Arabidopsis thaliana Threonylcarbamoyladenosine tRNA methylthiotransferase (At1g72090)

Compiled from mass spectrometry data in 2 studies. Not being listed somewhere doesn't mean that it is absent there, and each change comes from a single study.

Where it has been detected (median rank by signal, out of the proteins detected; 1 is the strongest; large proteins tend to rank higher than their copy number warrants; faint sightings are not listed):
  mature pollen — #2400 of 3700 (1 study)

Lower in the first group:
  Arabidopsis thaliana Col-0 plants; carbon starvation vs control with carbon: quantified only in control (n=4)
  Arabidopsis thaliana plants; carbon starvation vs control with carbon, in atg5 knockout: quantified only in atg5 control (n=4)
  Arabidopsis thaliana plants; carbon starvation vs control with carbon, in atg7 knockout: quantified only in atg7 control (n=4)
  Arabidopsis thaliana plants; carbon starvation vs control with carbon, in atg8 nine-gene mutant: quantified only in atg8 control (n=4)
  Arabidopsis thaliana plants; nitrogen starvation vs control with nitrogen, in atg8 nine-gene mutant: 1.6-fold (n=4)